**Os08g0434300 – Malate dehydrogenase in Oryza sativa**

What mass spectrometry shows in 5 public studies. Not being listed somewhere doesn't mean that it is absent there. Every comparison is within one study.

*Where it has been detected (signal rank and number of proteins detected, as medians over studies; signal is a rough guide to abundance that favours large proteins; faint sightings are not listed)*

seed  #110 of 6000 (1 study)
leaf  #660 of 7500 (3 studies, 38 to 1300)
shoot (Oryza sativa with Rhizoctonia solani)  #2800 of 4300 (1 study)
shoot  #2800 of 4300 (1 study)

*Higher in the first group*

Schizotetranychus oryzae infestation vs control [leaves of greenhouse-grown Oryza sativa cv. Nipponbare plants]: 2.9x (n=3)